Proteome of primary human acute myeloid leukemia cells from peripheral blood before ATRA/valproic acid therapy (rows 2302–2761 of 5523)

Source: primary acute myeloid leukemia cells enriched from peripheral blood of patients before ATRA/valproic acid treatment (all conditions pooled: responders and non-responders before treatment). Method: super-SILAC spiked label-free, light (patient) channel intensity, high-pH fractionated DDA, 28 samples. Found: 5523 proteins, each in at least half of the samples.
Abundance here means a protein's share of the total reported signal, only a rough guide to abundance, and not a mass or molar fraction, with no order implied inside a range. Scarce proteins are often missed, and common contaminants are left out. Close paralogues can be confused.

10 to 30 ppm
* ABHD16A – Phosphatidylserine lipase ABHD16A
* ABHD17B – Alpha/beta hydrolase domain-containing protein 17B
* ACADSB – Short/branched chain specific acyl-CoA dehydrogenase, mitochondrial
* ACOT7 – Cytosolic acyl coenzyme A thioester hydrolase
* ACP3 – Prostatic acid phosphatase
* ACSL5 – Long-chain-fatty-acid--CoA ligase 5
* AGO1 – Protein argonaute-1
* AKAP8L – A-kinase anchor protein 8-like
* ALG1 – Chitobiosyldiphosphodolichol beta-mannosyltransferase
* ALG5 – Dolichyl-phosphate beta-glucosyltransferase
* AMPD2 – AMP deaminase 2
* ANKRD44 – Serine/threonine-protein phosphatase 6 regulatory ankyrin repeat subunit B
* AP1G2 – AP-1 complex subunit gamma-like 2
* APOC3 – Apolipoprotein C-III
* APOO – MICOS complex subunit MIC26
* AREL1 – Apoptosis-resistant E3 ubiquitin protein ligase 1
* ARFGAP2 – ADP-ribosylation factor GTPase-activating protein 2
* ARFGEF1 – Brefeldin A-inhibited guanine nucleotide-exchange protein 1
* ARHGAP17 – Rho GTPase-activating protein 17
* ARHGAP9 – Rho GTPase-activating protein 9
* ARID1B – AT-rich interactive domain-containing protein 1B
* ARMC8 – Armadillo repeat-containing protein 8
* ARSB – Arylsulfatase B
* ATAD1 – Outer mitochondrial transmembrane helix translocase
* ATG3 – Ubiquitin-like-conjugating enzyme ATG3
* ATG7 – Ubiquitin-like modifier-activating enzyme ATG7
* ATP5MJ – ATP synthase F(0) complex subunit j, mitochondrial
* ATP6V0A2 – V-type proton ATPase 116 kDa subunit a 2
* ATPAF2 – ATP synthase mitochondrial F1 complex assembly factor 2
* ATRX – Transcriptional regulator ATRX
* AUP1 – Lipid droplet-regulating VLDL assembly factor AUP1
* BABAM2 – BRISC and BRCA1-A complex member 2
* BCL2 – Apoptosis regulator Bcl-2
* BLOC1S1 – Biogenesis of lysosome-related organelles complex 1 subunit 1
* BPNT1 – 3'(2'),5'-bisphosphate nucleotidase 1
* BRD3 – Bromodomain-containing protein 3
* BROX – BRO1 domain-containing protein BROX
* BYSL – Bystin
* C11orf54 – Ester hydrolase C11orf54
* C19orf47 – Uncharacterized protein C19orf47
* C4A/C4B – Complement C4-A
* CARD19 – Caspase recruitment domain-containing protein 19
* CARHSP1 – Calcium-regulated heat-stable protein 1
* CARM1 – Histone-arginine methyltransferase CARM1
* CARS1 – Cysteine--tRNA ligase, cytoplasmic
* CARS2 – Probable cysteine--tRNA ligase, mitochondrial
* CCDC6 – Coiled-coil domain-containing protein 6
* CCNK – Cyclin-K
* CD180 – CD180 antigen
* CD38 – ADP-ribosyl cyclase/cyclic ADP-ribose hydrolase 1
* CD63 – CD63 antigen
* CD99 – CD99 antigen
* CDC42SE2 – CDC42 small effector protein 2
* CELF1 – CUGBP Elav-like family member 1
* CENPE – Centromere-associated protein E
* CETN2 – Centrin-2
* CFAP20 – Cilia- and flagella-associated protein 20
* CGGBP1 – CGG triplet repeat-binding protein 1
* CHI3L1 – Chitinase-3-like protein 1
* CHMP5 – Charged multivesicular body protein 5
* CHP1 – Calcineurin B homologous protein 1
* CHRAC1 – Chromatin accessibility complex protein 1
* CLIC4 – Chloride intracellular channel protein 4
* CLN6 – Ceroid-lipofuscinosis neuronal protein 6
* COL1A1 – Collagen alpha-1(I) chain
* COMMD3 – COMM domain-containing protein 3
* COPS5 – COP9 signalosome complex subunit 5
* COPS8 – COP9 signalosome complex subunit 8
* COQ6 – Ubiquinone biosynthesis monooxygenase COQ6, mitochondrial
* COX7C – Cytochrome c oxidase subunit 7C, mitochondrial
* CRAT – Carnitine O-acetyltransferase
* CRLF3 – Cytokine receptor-like factor 3
* CUL1 – Cullin-1
* CUX1 – Homeobox protein cut-like 1
* CWC27 – Spliceosome-associated protein CWC27 homolog
* CWF19L1 – CWF19-like protein 1
* CYFIP2 – Cytoplasmic FMR1-interacting protein 2
* CYP20A1 – Cytochrome P450 20A1
* CZIB – CXXC motif containing zinc binding protein
* DAP3 – Small ribosomal subunit protein mS29
* DBI – Acyl-CoA-binding protein
* DCTN3 – Dynactin subunit 3
* DCTN4 – Dynactin subunit 4
* DCTPP1 – dCTP pyrophosphatase 1
* DDI2 – Protein DDI1 homolog 2
* DDX51 – ATP-dependent RNA helicase DDX51
* DDX54 – ATP-dependent RNA helicase DDX54
* DDX55 – ATP-dependent RNA helicase DDX55
* DDX56 – Probable ATP-dependent RNA helicase DDX56
* DERA – Deoxyribose-phosphate aldolase
* DERL1 – Derlin-1
* DFFA – DNA fragmentation factor subunit alpha
* DGKZ – Diacylglycerol kinase zeta
* DHCR7 – 7-dehydrocholesterol reductase
* DHRS4 – Dehydrogenase/reductase SDR family member 4
* DHX36 – ATP-dependent DNA/RNA helicase DHX36
* DHX37 – Probable ATP-dependent RNA helicase DHX37
* DHX8 – ATP-dependent RNA helicase DHX8
* DIMT1 – Dimethyladenosine transferase
* DNPH1 – 5-hydroxymethyl-dUMP N-hydrolase
* DNTTIP2 – Deoxynucleotidyltransferase terminal-interacting protein 2
* DOK3 – Docking protein 3
* DPM3 – Dolichol-phosphate mannosyltransferase subunit 3
* DPYD – Dihydropyrimidine dehydrogenase [NADP(+)]
* DRAP1 – Dr1-associated corepressor
* DYNLT1 – Dynein light chain Tctex-type 1
* EHMT2 – Histone-lysine N-methyltransferase EHMT2
* EIF2B4 – Translation initiation factor eIF2B subunit delta
* EMC2 – ER membrane protein complex subunit 2
* EMD – Emerin
* EMG1 – Ribosomal RNA small subunit methyltransferase NEP1
* EML2 – Echinoderm microtubule-associated protein-like 2
* EML3 – Echinoderm microtubule-associated protein-like 3
* ENDOD1 – Endonuclease domain-containing 1 protein
* EP300 – Histone acetyltransferase p300
* EPB41 – Protein 4.1
* EPS15L1 – Epidermal growth factor receptor substrate 15-like 1
* ERAP2 – Endoplasmic reticulum aminopeptidase 2
* EVI5 – Ecotropic viral integration site 5 protein homolog
* EVL – Ena/VASP-like protein
* EXOC1 – Exocyst complex component 1
* EXOC4 – Exocyst complex component 4
* EXOSC4 – Exosome complex component RRP41
* EXOSC7 – Exosome complex component RRP42
* EXOSC8 – Exosome complex component RRP43
* EXOSC9 – Exosome complex component RRP45
* F10 – Coagulation factor X
* FADS2 – Acyl-CoA 6-desaturase
* FAM107B – Protein FAM107B
* FAM98A – Protein FAM98A
* FCGRT – IgG receptor FcRn large subunit p51
* FGD3 – FYVE, RhoGEF and PH domain-containing protein 3
* FHL1 – Four and a half LIM domains protein 1
* FNTA – Protein farnesyltransferase/geranylgeranyltransferase type-1 subunit alpha
* FYB1 – FYN-binding protein 1
* GABPA – GA-binding protein alpha chain
* GAK – Cyclin-G-associated kinase
* GALNT1 – Polypeptide N-acetylgalactosaminyltransferase 1
* GALNT7 – N-acetylgalactosaminyltransferase 7
* GBA1 – Lysosomal acid glucosylceramidase
* GBF1 – Golgi-specific brefeldin A-resistance guanine nucleotide exchange factor 1
* GIMAP4 – GTPase IMAP family member 4
* GLRX – Glutaredoxin-1
* GOLGA3 – Golgin subfamily A member 3
* GPSM3 – G-protein-signaling modulator 3
* GPX4 – Phospholipid hydroperoxide glutathione peroxidase GPX4
* GRIPAP1 – GRIP1-associated protein 1
* GRSF1 – G-rich sequence factor 1
* GSTM1 – Glutathione S-transferase Mu 1
* GSTZ1 – Maleylacetoacetate isomerase
* GTF3C2 – General transcription factor 3C polypeptide 2
* GTPBP1 – GTP-binding protein 1
* GYPC – Glycophorin-C
* HDHD2 – Haloacid dehalogenase-like hydrolase domain-containing protein 2
* HDHD3 – Haloacid dehalogenase-like hydrolase domain-containing protein 3
* HGS – Hepatocyte growth factor-regulated tyrosine kinase substrate
* HIGD1A – HIG1 domain family member 1A, mitochondrial
* HLA-DPA1 – HLA class II histocompatibility antigen, DP alpha 1 chain
* HLA-DPB1 – HLA class II histocompatibility antigen, DP beta 1 chain
* HMG20A – High mobility group protein 20A
* HMGN1 – Non-histone chromosomal protein HMG-14
* HNRNPLL – Heterogeneous nuclear ribonucleoprotein L-like
* HOOK3 – Protein Hook homolog 3
* IBA57 – Iron-sulfur cluster assembly factor IBA57, mitochondrial
* IDE – Insulin-degrading enzyme
* IGF2BP3 – Insulin-like growth factor 2 mRNA-binding protein 3
* IGHA1 – Immunoglobulin heavy constant alpha 1
* IGLC3/IGLC2 – Immunoglobulin lambda constant 3
* IMP3 – U3 small nucleolar ribonucleoprotein protein IMP3
* INTS10 – Integrator complex subunit 10
* INTS13 – Integrator complex subunit 13
* INTS14 – Integrator complex subunit 14
* INTS5 – Integrator complex subunit 5
* IPO9 – Importin-9
* IRAG2 – Inositol 1,4,5-triphosphate receptor associated 2
* ITGB5 – Integrin beta-5
* KALRN – Kalirin
* KCTD12 – BTB/POZ domain-containing protein KCTD12
* KGD4 – Alpha-ketoglutarate dehydrogenase component 4
* KPNA1 – Importin subunit alpha-5
* KRI1 – Protein KRI1 homolog
* L2HGDH – L-2-hydroxyglutarate dehydrogenase, mitochondrial
* LAMB2 – Laminin subunit beta-2
* LANCL1 – Glutathione S-transferase LANCL1
* LARS2 – Leucine--tRNA ligase, mitochondrial
* LCP2 – Lymphocyte cytosolic protein 2
* LEO1 – RNA polymerase-associated protein LEO1
* LGALS3 – Galectin-3
* LIPA – Lysosomal acid lipase/cholesteryl ester hydrolase
* LMF2 – Lipase maturation factor 2
* LPCAT1 – Lysophosphatidylcholine acyltransferase 1
* LPXN – Leupaxin
* LRCH4 – Leucine-rich repeat and calponin homology domain-containing protein 4
* LRPAP1 – Alpha-2-macroglobulin receptor-associated protein
* LSM14A – Protein LSM14 homolog A
* LSS – Lanosterol synthase
* LYPLAL1 – Lysophospholipase-like protein 1
* MACROD1 – ADP-ribose glycohydrolase MACROD1
* MAK16 – Protein MAK16 homolog
* MAP2K3 – Dual specificity mitogen-activated protein kinase kinase 3
* MBD2 – Methyl-CpG-binding domain protein 2
* MCAT – Malonyl-CoA-acyl carrier protein transacylase, mitochondrial
* MED23 – Mediator of RNA polymerase II transcription subunit 23
* MEMO1 – Protein MEMO1
* MEPCE – 7SK snRNA methylphosphate capping enzyme
* MGAT1 – Alpha-1,3-mannosyl-glycoprotein 2-beta-N-acetylglucosaminyltransferase
* MGST2 – Microsomal glutathione S-transferase 2
* MICU2 – Calcium uptake protein 2, mitochondrial
* MMP9 – Matrix metalloproteinase-9
* MMS19 – MMS19 nucleotide excision repair protein homolog
* MOB1A/MOB1B – MOB kinase activator 1A
* MOB4 – MOB-like protein phocein
* MORF4L1 – Mortality factor 4-like protein 1
* MPC2 – Mitochondrial pyruvate carrier 2
* MPHOSPH10 – U3 small nucleolar ribonucleoprotein protein MPP10
* MPHOSPH8 – M-phase phosphoprotein 8
* MRPL15 – Large ribosomal subunit protein uL15m
* MRPL17 – Large ribosomal subunit protein bL17m
* MRPL19 – Large ribosomal subunit protein bL19m
* MRPL2 – Large ribosomal subunit protein uL2m
* MRPL23 – Large ribosomal subunit protein uL23m
* MRPL24 – Large ribosomal subunit protein uL24m
* MRPL28 – Large ribosomal subunit protein bL28m
* MRPL3 – Large ribosomal subunit protein uL3m
* MRPL38 – Large ribosomal subunit protein mL38
* MRPL43 – Large ribosomal subunit protein mL43
* MRPL45 – Large ribosomal subunit protein mL45
* MRPL47 – Large ribosomal subunit protein uL29m
* MRPL49 – Large ribosomal subunit protein mL49
* MRPS23 – Small ribosomal subunit protein mS23
* MRPS5 – Small ribosomal subunit protein uS5m
* MSH3 – DNA mismatch repair protein Msh3
* MT-ND5 – NADH-ubiquinone oxidoreductase chain 5
* MTCH1 – Mitochondrial carrier homolog 1
* MTFR1L – Mitochondrial fission regulator 1-like
* MTIF2 – Translation initiation factor IF-2, mitochondrial
* MTPAP – Poly(A) RNA polymerase, mitochondrial
* MX1 – Interferon-induced GTP-binding protein Mx1
* NAAA – N-acylethanolamine-hydrolyzing acid amidase
* NAPG – Gamma-soluble NSF attachment protein
* NAXE – NAD(P)H-hydrate epimerase
* NCBP3 – Nuclear cap-binding protein subunit 3
* NCOR1 – Nuclear receptor corepressor 1
* NDC1 – Nucleoporin NDC1
* NDUFA2 – NADH dehydrogenase [ubiquinone] 1 alpha subcomplex subunit 2
* NDUFA6 – NADH dehydrogenase [ubiquinone] 1 alpha subcomplex subunit 6
* NDUFB6 – NADH dehydrogenase [ubiquinone] 1 beta subcomplex subunit 6
* NDUFS4 – NADH dehydrogenase [ubiquinone] iron-sulfur protein 4, mitochondrial
* NECAP2 – Adaptin ear-binding coat-associated protein 2
* NELFA – Negative elongation factor A
* NELFCD – Negative elongation factor C/D
* NFS1 – Cysteine desulfurase
* NIBAN2 – Protein Niban 2
* NIP7 – 60S ribosome subunit biogenesis protein NIP7 homolog
* NIT1 – Deaminated glutathione amidase
* NKRF – NF-kappa-B-repressing factor
* NLN – Neurolysin, mitochondrial
* NLRX1 – NLR family member X1
* NME3 – Nucleoside diphosphate kinase 3
* NOC3L – Nucleolar complex protein 3 homolog
* NOL11 – Nucleolar protein 11
* NOP14 – Nucleolar protein 14
* NOP16 – Nucleolar protein 16
* NOP53 – Ribosome biogenesis protein NOP53
* NPTN – Neuroplastin
* NRAS – GTPase NRas
* NRBP1 – Nuclear receptor-binding protein
* NRDC – Nardilysin
* NSUN5 – 28S rRNA (cytosine-C(5))-methyltransferase
* NTPCR – Cancer-related nucleoside-triphosphatase
* NUBP2 – Cytosolic Fe-S cluster assembly factor NUBP2
* NUDCD1 – NudC domain-containing protein 1
* NUDT4/NUDT11/NUDT10 – Diphosphoinositol polyphosphate phosphohydrolase 2
* NUP35 – Nucleoporin NUP35
* NUP43 – Nucleoporin Nup43
* NUP58 – Nucleoporin p58/p45
* OAS3 – 2'-5'-oligoadenylate synthase 3
* ORM1 – Alpha-1-acid glycoprotein 1
* OSGEP – tRNA N6-adenosine threonylcarbamoyltransferase
* OTULINL – Inactive ubiquitin thioesterase OTULINL
* OXSR1 – Serine/threonine-protein kinase OSR1
* PAPOLA – Poly(A) polymerase alpha
* PCID2 – PCI domain-containing protein 2
* PCNP – PEST proteolytic signal-containing nuclear protein
* PDE12 – 2',5'-phosphodiesterase 12
* PDHX – Pyruvate dehydrogenase protein X component, mitochondrial
* PDK3 – [Pyruvate dehydrogenase (acetyl-transferring)] kinase isozyme 3, mitochondrial
* PFDN1 – Prefoldin subunit 1
* PFDN5 – Prefoldin subunit 5
* PFDN6 – Prefoldin subunit 6
* PGRMC1 – Membrane-associated progesterone receptor component 1
* PIAS4 – E3 SUMO-protein ligase PIAS4
* PIGT – GPI-anchor transamidase component PIGT
* PIK3AP1 – Phosphoinositide 3-kinase adapter protein 1
* PIK3R1 – Phosphatidylinositol 3-kinase regulatory subunit alpha
* PIN1 – Peptidyl-prolyl cis-trans isomerase NIMA-interacting 1
* PIP4K2A – Phosphatidylinositol 5-phosphate 4-kinase type-2 alpha
* PIP4P1 – Type 1 phosphatidylinositol 4,5-bisphosphate 4-phosphatase
* PITHD1 – PITH domain-containing protein 1
* PLA2G4A – Cytosolic phospholipase A2
* PLAA – Phospholipase A-2-activating protein
* PLAUR – Urokinase plasminogen activator surface receptor
* PLEKHO2 – Pleckstrin homology domain-containing family O member 2
* PLOD1 – Procollagen-lysine,2-oxoglutarate 5-dioxygenase 1
* PLPBP – Pyridoxal phosphate homeostasis protein
* PM20D2 – Xaa-Arg dipeptidase
* POGLUT1 – Protein O-glucosyltransferase 1
* POGLUT3 – Protein O-glucosyltransferase 3
* POLE3 – DNA polymerase epsilon subunit 3
* POLR1B – DNA-directed RNA polymerase I subunit RPA2
* PPCS – Phosphopantothenate--cysteine ligase
* PPHLN1 – Periphilin-1
* PPID – Peptidyl-prolyl cis-trans isomerase D
* PPIE – Peptidyl-prolyl cis-trans isomerase E
* PPIL4 – Peptidyl-prolyl cis-trans isomerase-like 4
* PPME1 – Protein phosphatase methylesterase 1
* PPP1CC – Serine/threonine-protein phosphatase PP1-gamma catalytic subunit
* PPP1R12A – Protein phosphatase 1 regulatory subunit 12A
* PPP1R18 – Phostensin
* PPP5C – Serine/threonine-protein phosphatase 5
* PRPF38B – Pre-mRNA-splicing factor 38B
* PSMD9 – 26S proteasome non-ATPase regulatory subunit 9
* PTGS1 – Prostaglandin G/H synthase 1
* PTPRJ – Receptor-type tyrosine-protein phosphatase eta
* PTRHD1 – Putative peptidyl-tRNA hydrolase PTRHD1
* PURB – Transcriptional regulator protein Pur-beta
* QRICH1 – Transcriptional regulator QRICH1
* RAB27B – Ras-related protein Rab-27B
* RAB31 – Ras-related protein Rab-31
* RAB35 – Ras-related protein Rab-35
* RAB3GAP2 – Rab3 GTPase-activating protein non-catalytic subunit
* RAB4B – Ras-related protein Rab-4B
* RAB5A – Ras-related protein Rab-5A
* RANBP3 – Ran-binding protein 3
* RAP1GDS1 – Rap1 GTPase-GDP dissociation stimulator 1
* RAP2C – Ras-related protein Rap-2c
* RASAL3 – RAS protein activator like-3
* RASGRF2 – Ras-specific guanine nucleotide-releasing factor 2
* RB1 – Retinoblastoma-associated protein
* RBM33 – RNA-binding protein 33
* RBM42 – RNA-binding protein 42
* RBM5 – RNA-binding protein 5
* RBPJ – Recombining binding protein suppressor of hairless
* RBX1 – E3 ubiquitin-protein ligase RBX1
* RCL1 – RNA 3'-terminal phosphate cyclase-like protein
* RER1 – Protein RER1
* RFTN1 – Raftlin
* RHOT1 – Mitochondrial Rho GTPase 1
* RIC1 – Guanine nucleotide exchange factor subunit RIC1
* RMDN3 – Regulator of microtubule dynamics protein 3
* RPE – Ribulose-phosphate 3-epimerase
* RPF2 – Ribosome production factor 2 homolog
* RPL7L1 – Ribosomal protein uL30-like
* RRAGC/RRAGD – Ras-related GTP-binding protein C
* RREB1 – Ras-responsive element-binding protein 1
* RRM1 – Ribonucleoside-diphosphate reductase large subunit
* RUSF1 – RUS family member 1
* SAP30BP – SAP30-binding protein
* SBDS – Ribosome maturation protein SBDS
* SCAF11 – Protein SCAF11
* SDHC – Succinate dehydrogenase cytochrome b560 subunit, mitochondrial
* SDR39U1 – Epimerase family protein SDR39U1
* SEC61B – Protein transport protein Sec61 subunit beta
* SELENOH – Selenoprotein H
* SIGMAR1 – Sigma non-opioid intracellular receptor 1
* SKIC3 – Superkiller complex protein 3
* SLC16A3 – Monocarboxylate transporter 4
* SLC1A5 – Neutral amino acid transporter B(0)
* SLC2A1 – Solute carrier family 2, facilitated glucose transporter member 1
* SLC4A1AP – Kanadaptin
* SLC7A6OS – Probable RNA polymerase II nuclear localization protein SLC7A6OS
* SNAP29 – Synaptosomal-associated protein 29
* SPRYD4 – SPRY domain-containing protein 4
* SQSTM1 – Sequestosome-1
* SRPK1 – SRSF protein kinase 1
* SRSF4 – Serine/arginine-rich splicing factor 4
* STAB1 – Stabilin-1
* STAG1 – Cohesin subunit SA-1
* STAT2 – Signal transducer and activator of transcription 2
* STAT6 – Signal transducer and activator of transcription 6
* STRN4 – Striatin-4
* STX11 – Syntaxin-11
* STX4 – Syntaxin-4
* SULT1A1/SULT1A2 – Sulfotransferase 1A1
* SUMO1 – Small ubiquitin-related modifier 1
* SWAP70 – Switch-associated protein 70
* SYNGR2 – Synaptogyrin-2
* TAOK2 – Serine/threonine-protein kinase TAO2
* TARS2 – Threonine--tRNA ligase, mitochondrial
* TBC1D5 – TBC1 domain family member 5
* TCHH – Trichohyalin
* TERF2 – Telomeric repeat-binding factor 2
* TF – Serotransferrin
* TFCP2 – Alpha-globin transcription factor CP2
* TFG – Protein TFG
* TFIP11 – Tuftelin-interacting protein 11
* THEM6 – Protein THEM6
* TIMM23/TIMM23B – Mitochondrial import inner membrane translocase subunit Tim23
* TIPRL – TIP41-like protein
* TLR7 – Toll-like receptor 7
* TMA7 – Translation machinery-associated protein 7
* TMED4 – Transmembrane emp24 domain-containing protein 4
* TMED5 – Transmembrane emp24 domain-containing protein 5
* TMEM126A – Transmembrane protein 126A
* TMEM165 – Putative divalent cation/proton antiporter TMEM165
* TMEM30A – Cell cycle control protein 50A
* TMT1B – Thiol S-methyltransferase TMT1B
* TMX4 – Thioredoxin-related transmembrane protein 4
* TNFAIP8 – Tumor necrosis factor alpha-induced protein 8
* TOR1A – Torsin-1A
* TP53RK – EKC/KEOPS complex subunit TP53RK
* TRABD – TraB domain-containing protein
* TRIM21 – E3 ubiquitin-protein ligase TRIM21
* TRIM22 – E3 ubiquitin-protein ligase TRIM22
* TRIM24 – Transcription intermediary factor 1-alpha
* TRNT1 – CCA tRNA nucleotidyltransferase 1, mitochondrial
* TSG101 – Tumor susceptibility gene 101 protein
* TTC1 – Tetratricopeptide repeat protein 1
* TUBGCP2 – Gamma-tubulin complex component 2
* TXN2 – Thioredoxin, mitochondrial
* TXNDC17 – Thioredoxin domain-containing protein 17
* TXNL4A – Thioredoxin-like protein 4A
* UBE2G2 – Ubiquitin-conjugating enzyme E2 G2
* UBE2O – (E3-independent) E2 ubiquitin-conjugating enzyme
* UBE3A – Ubiquitin-protein ligase E3A
* UBE4A – Ubiquitin conjugation factor E4 A
* UBR5 – E3 ubiquitin-protein ligase UBR5
* UBXN1 – UBX domain-containing protein 1
* UBXN4 – UBX domain-containing protein 4
* UBXN7 – UBX domain-containing protein 7
* UFD1 – Ubiquitin recognition factor in ER-associated degradation protein 1
* UHRF1 – E3 ubiquitin-protein ligase UHRF1
* UNC45A – Protein unc-45 homolog A
* UPF2 – Regulator of nonsense transcripts 2
* UQCC2 – Ubiquinol-cytochrome c reductase complex assembly factor 2
* URB1 – Nucleolar pre-ribosomal-associated protein 1
* URB2 – Unhealthy ribosome biogenesis protein 2 homolog
* UTP20 – Small subunit processome component 20 homolog
* UTP6 – U3 small nucleolar RNA-associated protein 6 homolog
* VAPB – Vesicle-associated membrane protein-associated protein B/C
* VKORC1 – Vitamin K epoxide reductase complex subunit 1
* VMP1 – Vacuole membrane protein 1
* VNN2 – Pantetheine hydrolase VNN2
* VPS16 – Vacuolar protein sorting-associated protein 16 homolog
* VPS18 – Vacuolar protein sorting-associated protein 18 homolog
* VPS25 – Vacuolar protein-sorting-associated protein 25
* VPS26C – Vacuolar protein sorting-associated protein 26C
* VSIR – V-type immunoglobulin domain-containing suppressor of T-cell activation
* WDR11 – WD repeat-containing protein 11
* WDR26 – WD repeat-containing protein 26
* WDR46 – WD repeat-containing protein 46
* WDR77 – Methylosome protein WDR77
* WDR81 – WD repeat-containing protein 81
* XRCC1 – DNA repair protein XRCC1
* YIF1B – Protein YIF1B
* YTHDC1 – YTH domain-containing protein 1
* ZC3H14 – Zinc finger CCCH domain-containing protein 14
* ZC3H18 – Zinc finger CCCH domain-containing protein 18
* ZNF48 – Zinc finger protein 48
* ZNF787 – Zinc finger protein 787